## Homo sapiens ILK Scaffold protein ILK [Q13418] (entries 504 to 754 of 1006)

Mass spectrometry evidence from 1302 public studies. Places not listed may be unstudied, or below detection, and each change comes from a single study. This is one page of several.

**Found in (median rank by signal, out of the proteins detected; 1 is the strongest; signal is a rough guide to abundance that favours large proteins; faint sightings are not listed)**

- UT-7 cells	no. 1800 of 5900 (1 study)
- EBC-1 cells	no. 2000 of 7100 (1 study)
- A2780 cells	no. 2100 of 7300 (3 studies, 1900 to 3100)
- organotypic epidermis	no. 2000 of 6700 (1 study)
- pancreatic cancer cells	no. 2000 of 7000 (2 studies, 1800 to 2300)
- Huh7 cells (Homo sapiens with MERS coronavirus)	no. 2000 of 6900 (1 study)
- A549-ACE2 cells (Homo sapiens with Severe acute respiratory syndrome coronavirus 2)	no. 1800 of 5700 (3 studies, 1400 to 2000)
- EOL-1 cells	no. 1900 of 5900 (1 study)
- induced neurons	no. 2000 of 6700 (4 studies, 1300 to 2100)
- mature scar	no. 920 of 1400 (1 study)
- KG-1a cells	no. 1900 of 6000 (1 study)
- colon organoids	no. 2100 of 7500 (1 study)
- DLD-1 cells	no. 1500 of 3800 (9 studies, middle half 1000 to 1700)
- HCCLM3 cells	no. 1900 of 5800 (1 study)
- ES-2 cells	no. 1700 of 4800 (1 study)
- olfactory bulb	no. 1300 of 2700 (1 study)
- KURAMOCHI cells	no. 1800 of 5100 (1 study)
- B cells	no. 1700 of 4900 (2 studies, 1500 to 2000)
- NCI-H292 cells	no. 1100 of 2000 (1 study)
- PEER cells	no. 1500 of 3400 (1 study)
- MDA-MB-468 cells	no. 1900 of 5600 (5 studies, 1600 to 2300)
- 451Lu cells	no. 1600 of 4000 (1 study)
- MV4-11 cells	no. 2000 of 6300 (6 studies, 1600 to 2500)
- MM.1S cells	no. 1900 of 5900 (7 studies, 1500 to 3200)
- AML blasts	no. 1900 of 5800 (2 studies, 1100 to 2800)
- OV81.2 cells	no. 2200 of 7200 (1 study)
- small airway	no. 1300 of 2600 (1 study)
- PL-21 cells	no. 1900 of 5700 (1 study)
- HepaRG cells	no. 1200 of 2200 (3 studies, 890 to 1400)
- hepatocytes	no. 1600 of 3800 (6 studies, 1400 to 2100)
- Huh7 cells (Homo sapiens with SARS coronavirus)	no. 2100 of 6500 (1 study)
- T cells	no. 1600 of 4000 (5 studies, 860 to 2600)
- LNCaP AI cells	no. 2100 of 6700 (1 study)
- induced hepatocytes	no. 2000 of 5900 (1 study)
- lung alveoli	no. 1100 of 1700 (1 study)
- HCT116 cells	no. 1900 of 5600 (30 studies, middle half 1700 to 2200)
- HEL cells	no. 1900 of 5500 (1 study)
- DKFZ-BT66 cells	no. 2000 of 5700 (1 study)
- CD4+ CAR-T cells	no. 1900 of 5100 (1 study)
- Merkel cell carcinoma xenograft tumor (Homo sapiens with Mus musculus)	no. 2700 of 11000 (1 study)
- SK-N-SH cells (Homo sapiens with West Nile virus)	no. 1500 of 3200 (1 study)
- NCI-H929 cells	no. 2400 of 8500 (1 study)
- nasal epithelium ALI culture	no. 1700 of 4300 (1 study)
- Calu-3 cells	no. 2300 of 7400 (2 studies, 2200 to 2400)
- HSB-2 cells	no. 1500 of 3300 (1 study)
- CD8+ T cell clones	no. 1400 of 2800 (1 study)
- OE19 cells	no. 1500 of 3200 (1 study)
- SK-BR-3 cells	no. 2000 of 5600 (3 studies, 1500 to 3700)
- HPAC cells	no. 1700 of 4300 (2 studies, 1400 to 2000)
- LS174T cells	no. 1800 of 4700 (2 studies, 1500 to 2100)
- skin organoid epidermis	no. 2200 of 7100 (1 study)
- trophectoderm-like cells	no. 2500 of 8600 (1 study)
- telencephalic organoids	no. 2000 of 5900 (1 study)
- KBM-7 cells	no. 2300 of 7500 (1 study)
- bone marrow leukemic blasts	no. 1200 of 2200 (1 study)
- Jurkat cells	no. 2200 of 6500 (13 studies, middle half 1800 to 2700)
- anus	no. 1400 of 2600 (1 study)
- naive T cells	no. 2000 of 5400 (1 study)
- placenta	no. 1100 of 1600 (3 studies, 530 to 1600)
- RH36 cells	no. 1700 of 4300 (1 study)
- QH cells	no. 1600 of 3500 (1 study)
- HEK293A cells	no. 1800 of 4400 (1 study)
- MOLT-16 cells	no. 1600 of 3400 (1 study)
- SiHa cells (Homo sapiens with Human papillomavirus type 16)	no. 1700 of 3900 (1 study)
- iPSC-derived astrocytes	no. 2200 of 6800 (4 studies, 510 to 3500)
- KM12 cells	no. 2000 of 5500 (2 studies, 1600 to 2400)
- nasal epithelium ALI culture (Homo sapiens with Severe acute respiratory syndrome coronavirus 2)	no. 1800 of 4300 (1 study)
- H1299 cells	no. 2300 of 7300 (3 studies, 2000 to 2900)
- glioblastoma stem cells	no. 1600 of 3400 (1 study)
- cancer cell lines	no. 2300 of 6900 (2 studies, 1600 to 2900)
- CA1 region of hippocampus	no. 2000 of 5300 (1 study)
- bile duct	no. 1900 of 4600 (1 study)
- HK-2 cells	no. 1900 of 4600 (2 studies, 880 to 2800)
- NCI-H23 cells	no. 2100 of 6100 (2 studies, 1700 to 2600)
- SK-N-SH cells	no. 1600 of 3300 (1 study)
- iPSC-derived midbrain dopaminergic neurons	no. 2300 of 6800 (2 studies, 1700 to 2800)
- SK-N-BE(2) cells	no. 2200 of 6600 (2 studies, 1900 to 2500)
- CCRF-CEM cells	no. 1700 of 3600 (1 study)
- HBEC3-KT cells	no. 1900 of 4600 (1 study)
- SUIT-2 cells	no. 1400 of 2500 (1 study)
- JHOC-5 cells	no. 2300 of 6900 (2 studies, 2100 to 2500)
- H441 cells	no. 2400 of 7700 (2 studies, 2200 to 2700)
- H292 cells	no. 1100 of 1700 (1 study)
- MOLT-4 cells	no. 2100 of 5600 (2 studies, 1700 to 2400)
- Caco-2 cells	no. 2000 of 5200 (5 studies, 1400 to 2200)
- rectal cancer	no. 1800 of 4000 (1 study)
- AML cells	no. 2100 of 5800 (4 studies, 1500 to 3800)
- enteroids	no. 2200 of 6300 (1 study)
- JeKo-1 cells	no. 2100 of 5500 (1 study)
- mammary epithelial and breast cancer cell lines	no. 1800 of 4300 (1 study)
- NT2-D1 cells	no. 1900 of 4800 (1 study)
- substantia nigra	no. 2000 of 5200 (1 study)
- Capan-2 cells	no. 1400 of 2400 (3 studies, 1000 to 1600)
- jejunal enteroids	no. 2300 of 6700 (1 study)
- HPAF-II cells	no. 1700 of 3800 (2 studies, 1700 to 1800)
- PANC-1 and stellate cell co-culture	no. 1300 of 2200 (1 study)
- teratoma	no. 1700 of 3400 (1 study)
- anterior lens capsule	no. 2100 of 5500 (1 study)
- colon cancer cells	no. 2200 of 6100 (1 study)
- KCNR cells	no. 2700 of 8700 (1 study)
- 143B cells	no. 1900 of 4500 (1 study)
- PEO1 cells	no. 2300 of 6300 (1 study)
- OE33 cells	no. 1900 of 4600 (2 studies, 1700 to 2200)
- U251 cells	no. 2100 of 5400 (3 studies, 1700 to 2200)
- colon goblet cells	no. 2400 of 6800 (1 study)
- pancreatic islets	no. 2000 of 4700 (3 studies, 1300 to 2100)
- OMM2.5 cells	no. 1700 of 3400 (1 study)
- prefrontal cortex	no. 2700 of 8500 (1 study)
- tear fluid	no. 1600 of 3200 (2 studies, 1400 to 1900)
- JJN-3 cells	no. 2700 of 8400 (1 study)
- embryonic stem cells	no. 2500 of 7200 (5 studies, 1700 to 2700)
- neuroblastoma cells	no. 1800 of 3800 (1 study)
- SK-N-SH cells (Homo sapiens with Japanese encephalitis virus)	no. 1600 of 3200 (1 study)
- HPDE cells	no. 1500 of 2500 (1 study)
- NCI-H660 cells	no. 2800 of 9500 (1 study)
- BxPC-3 cells	no. 1700 of 3300 (3 studies, 1600 to 1800)
- skeletal muscle myotubes	no. 1700 of 3400 (2 studies, 1300 to 2200)
- A431/CCKBR cells	no. 1700 of 3500 (1 study)
- amnion	no. 1400 of 2100 (1 study)
- colorectal adenoma	no. 2100 of 5200 (2 studies)
- granulosa cells	no. 1900 of 4000 (4 studies, 1300 to 2800)
- Flp-In 293 cells	no. 2600 of 7700 (1 study)
- MEL202 R625G-DEG cells	no. 2600 of 7900 (1 study)
- SH-SY5Y cells	no. 2600 of 7500 (11 studies, middle half 2200 to 3100)
- hippocampus	no. 1900 of 4200 (3 studies, 1800 to 2300)
- HEK293T cells	no. 2200 of 5600 (37 studies, middle half 2000 to 2700)
- HCA2 fibroblasts	no. 1300 of 2000 (1 study)
- gastric cancer cell lines	no. 2600 of 7500 (1 study)
- iPSC-derived cardiomyocyte differentiation culture	no. 2000 of 4400 (1 study)
- SW48 cells	no. 1700 of 3400 (1 study)
- HGEK-16 gingival keratinocytes (Homo sapiens with Aggregatibacter actinomycetemcomitans)	no. 1700 of 3300 (1 study)
- HEK293 Flp-In cells	no. 2800 of 8400 (1 study)
- OVSAHO cells	no. 2100 of 5000 (1 study)
- HGEK-16 gingival keratinocytes (Homo sapiens with Aggregatibacter aphrophilus)	no. 1800 of 3300 (1 study)
- pluripotent stem cells	no. 2300 of 5600 (1 study)
- NCI-H2030 cells	no. 2300 of 5600 (2 studies, 1400 to 3200)
- CD4+ T cells	no. 2700 of 7700 (2 studies, 1400 to 4000)
- SW1463 cells	no. 2900 of 8600 (1 study)
- cortical organoids	no. 2100 of 4800 (3 studies, 1700 to 3200)
- CaOV3 cells	no. 2200 of 5000 (1 study)
- perirhinal cortex	no. 2200 of 4900 (1 study)
- HepG2 cells	no. 2600 of 6700 (17 studies, middle half 2100 to 2800)
- KM12SM cells	no. 2600 of 6700 (1 study)
- SU.86.86 cells	no. 2800 of 7900 (1 study)
- HEK293 cells	no. 2600 of 6800 (36 studies, middle half 2100 to 3200)
- IGROV1 cells	no. 2300 of 5200 (1 study)
- iPSC-derived retinal pigment epithelium	no. 2800 of 7600 (1 study)
- HPB-ALL cells	no. 1800 of 3200 (1 study)
- OVCAR-3 cells	no. 3000 of 8700 (2 studies, 2400 to 3500)
- diffuse intrinsic pontine glioma cells	no. 2000 of 3800 (1 study)
- SK-N-BE(2) cells (Homo sapiens with Human alphaherpesvirus 3)	no. 2400 of 5600 (1 study)
- NALM-6 cells	no. 2900 of 8100 (1 study)
- MCF-7 cells	no. 2600 of 6400 (21 studies, middle half 2100 to 2700)
- SQ20B cells	no. 1800 of 3200 (1 study)
- melanoma tumor	no. 1700 of 2700 (1 study)
- intestinal organoid monolayers (Homo sapiens with microbial community)	no. 2600 of 6300 (1 study)
- chronic lymphocytic leukemia cells	no. 2100 of 4000 (2 studies, 1900 to 2300)
- HEK293T cells (Homo sapiens with Severe acute respiratory syndrome coronavirus 2)	no. 2400 of 5200 (1 study)
- PSN1 cells	no. 3100 of 8900 (1 study)
- hepatocyte spheroids	no. 1900 of 3200 (3 studies, 1400 to 1900)
- HGEK-16 gingival keratinocytes	no. 1900 of 3100 (1 study)
- OCI-AML3 cells	no. 2200 of 4300 (3 studies, 1500 to 2800)
- regulatory T cells	no. 1900 of 3100 (1 study)
- uterine fluid	no. 1600 of 2400 (1 study)
- stem cell-derived islets	no. 2300 of 4700 (1 study)
- MCF7 and T47D cells	no. 2900 of 7400 (1 study)
- conventional CD4+ T cells	no. 1800 of 3000 (1 study)
- iPSC-derived neurons	no. 2800 of 6900 (5 studies, 2400 to 3700)
- HGEK-16 gingival keratinocytes (Homo sapiens with Aggregatibacter aphrophilus with Aggregatibacter actinomycetemcomitans)	no. 1900 of 3300 (1 study)
- CuFi-5 cells	no. 2100 of 3700 (1 study)
- prostate cancer organoids	no. 2900 of 7100 (1 study)
- PL45 cells	no. 1700 of 2500 (1 study)
- RPMI-8226 cells	no. 2700 of 6200 (2 studies, 2200 to 3200)
- NB1 cells	no. 3100 of 8300 (2 studies, 2800 to 3400)
- brain organoids (Homo sapiens with Oropouche virus)	no. 2500 of 5200 (1 study)
- T47D cells	no. 2600 of 5600 (5 studies, 1600 to 2800)
- brainstem organoids	no. 1900 of 3000 (1 study)
- iPSC-derived dopaminergic neurons	no. 3200 of 8800 (1 study)
- sperm	no. 2500 of 5000 (3 studies, 1400 to 3300)
- ALL-SIL cells	no. 2000 of 3300 (1 study)
- entorhinal cortex	no. 2400 of 4800 (1 study)
- VL-17A cells	no. 2700 of 6100 (1 study)
- K562 cells	no. 2800 of 6200 (19 studies, middle half 2500 to 3300)
- Hs 766T cells	no. 1800 of 2700 (1 study)
- differentiated neurons	no. 2000 of 3200 (1 study)
- SCC61 cells	no. 2000 of 3300 (1 study)
- CHME3 cells	no. 2200 of 3800 (1 study)
- H4 neuroglioma cells	no. 2100 of 3500 (1 study)
- low-grade serous ovarian cancer cells	no. 2100 of 3400 (1 study)
- prostate cancer cells	no. 3300 of 8400 (2 studies, 2400 to 4100)
- UPMD2 cells	no. 2000 of 3200 (1 study)
- N/TERT-1 keratinocytes	no. 3000 of 6900 (1 study)
- DU145 cells	no. 2900 of 6200 (2 studies, 2800 to 3000)
- LN-229 cells	no. 1900 of 2900 (1 study)
- LGG275 astrocytoma cells	no. 2700 of 5300 (1 study)
- KYSE-270 cells	no. 3400 of 8300 (1 study)
- frontal lobe	no. 2000 of 2900 (1 study)
- germinal vesicle oocytes	no. 2900 of 6000 (1 study)
- intestinal epithelial cell monolayers	no. 2700 of 5500 (1 study)
- CD3+ T cells	no. 2100 of 3100 (1 study)
- Huh7 xenograft tumor (Homo sapiens with Mus musculus)	no. 2500 of 4400 (1 study)
- cerebral cortex	no. 2800 of 5600 (3 studies, 2000 to 3400)
- middle temporal gyrus	no. 2100 of 3200 (1 study)
- glioblastoma tumor	no. 2100 of 3100 (1 study)
- HCC1937 cells	no. 2400 of 4100 (1 study)
- GP2d cells	no. 3000 of 6200 (1 study)
- TT cells	no. 3400 of 8100 (1 study)
- sensorimotor cortex	no. 2200 of 3200 (1 study)
- C3A cells	no. 2200 of 3400 (1 study)
- premotor cortex	no. 2300 of 3700 (1 study)
- A673 cells	no. 2900 of 5900 (2 studies, 1600 to 4200)
- brainstem	no. 2400 of 4000 (1 study)
- acute myeloid leukemia cells	no. 2500 of 4300 (1 study)
- CD8+ CAR-T cells	no. 3100 of 6400 (1 study)
- 22Rv1 cells	no. 2800 of 5200 (7 studies, 980 to 3900)
- Expi293F cells	no. 2300 of 3400 (1 study)
- HepAD38 cells	no. 2600 of 4400 (1 study)
- LNCaP cells	no. 3200 of 6400 (4 studies, 2400 to 4100)
- T-REx-293 cells	no. 3300 of 7100 (2 studies, 3000 to 3700)
- temporal cortex	no. 2900 of 5300 (1 study)
- H460 cells	no. 3200 of 6500 (1 study)
- hematopoietic stem cells	no. 2400 of 3500 (1 study)
- KMS-34 cells	no. 2700 of 4700 (1 study)
- NIH:OVCAR-3 cells	no. 2800 of 4900 (1 study)
- cultured breast cell line	no. 3400 of 6900 (1 study)
- pluripotent stem cell-derived neurons	no. 2600 of 4100 (1 study)
- parietal cortex	no. 2500 of 3700 (1 study)
- double-positive cells	no. 3100 of 5800 (1 study)
- T-ALL cells	no. 3600 of 7500 (1 study)
- 2-cell embryo	no. 3200 of 6100 (1 study)
- LP-1 cells	no. 3800 of 8100 (1 study)
- NBL-S cells	no. 2700 of 3900 (1 study)
- urothelial tumoroids	no. 2700 of 3800 (1 study)
- VCaP cells	no. 3400 of 6300 (2 studies, 2900 to 3900)
- choroid plexus organoids	no. 3500 of 6300 (1 study)
- OPM-2 cells	no. 3900 of 8100 (1 study)
- jejunal enterocytes	no. 3500 of 6200 (1 study)
- naive pluripotent stem cells	no. 3000 of 4300 (1 study)
- neurons	no. 3500 of 5800 (1 study)
- BE(2)-C cells	no. 4000 of 7400 (1 study)
- D283 Med cells	no. 4500 of 9600 (1 study)
- OV231 cells	no. 4000 of 7200 (1 study)
- Ramos cells	no. 3900 of 6700 (2 studies, 3500 to 4200)
- COR-L24 cells	no. 4900 of 8500 (1 study)

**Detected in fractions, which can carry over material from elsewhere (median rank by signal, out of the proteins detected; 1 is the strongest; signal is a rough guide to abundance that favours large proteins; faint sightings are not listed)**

- MDA-MB-231 cells, exosomes	no. 25 of 530 (1 study)
- cerebral cortex, microvessels	no. 100 of 6100 (1 study)
- IMR-90 cells, insoluble fraction	no. 120 of 7300 (1 study)
- platelets, secretome	no. 65 of 1900 (1 study)
- J82 cells, extracellular matrix	no. 34 of 430 (1 study)
- breast adipose tissue, extracellular vesicles	no. 98 of 2300 (1 study)
- brain microvessels, microvessels	no. 84 of 1600 (1 study)